Title: Drosophila melanogaster Dmel\CG43085, HDC10707

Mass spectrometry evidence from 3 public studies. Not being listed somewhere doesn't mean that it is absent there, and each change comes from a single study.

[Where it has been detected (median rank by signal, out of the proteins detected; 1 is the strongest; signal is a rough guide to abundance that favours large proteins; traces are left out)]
- prepupa [no. 1300 of 6900 (1 study)]
- larva [no. 1700 of 5100 (2 studies, 1200 to 2200)]

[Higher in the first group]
- dissected guts of adult female Drosophila melanogaster | P. entomophila infection (16 h) vs uninfected | 5× (n=5)
- Drosophila melanogaster prepupae | Lsp2 knockdown vs control | 2.3× (n=6)